ARRDC5 (Arrestin domain-containing protein 5), Homo sapiens [A6NEK1]

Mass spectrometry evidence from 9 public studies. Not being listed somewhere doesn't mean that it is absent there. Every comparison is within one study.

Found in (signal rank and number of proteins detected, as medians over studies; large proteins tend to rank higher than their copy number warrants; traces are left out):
* sperm; #790 of 4000 (7 studies, 430 to 1800)
* KM12L4a cells; #3600 of 5600 (1 study)
* iPSC-derived dopaminergic neurons; #5300 of 8800 (1 study)